Dusp13b (Dual specificity protein phosphatase 13B), Mus musculus

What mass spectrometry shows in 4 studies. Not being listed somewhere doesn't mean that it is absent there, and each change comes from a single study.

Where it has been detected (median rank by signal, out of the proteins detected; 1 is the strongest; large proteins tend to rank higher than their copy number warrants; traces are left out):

* skeletal muscle; no. 2200 of 3600 (1 study)
* round spermatids; no. 3300 of 6100 (2 studies, 2200 to 4300)

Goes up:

* round spermatids vs late diplotene spermatocytes, in sorted male germ cells from mouse testis: quantified only in Round spermatids (n=3)

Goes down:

* Mov10l1 conditional knockout vs littermate control, in testes of adult mice: 2.3-fold (n=5)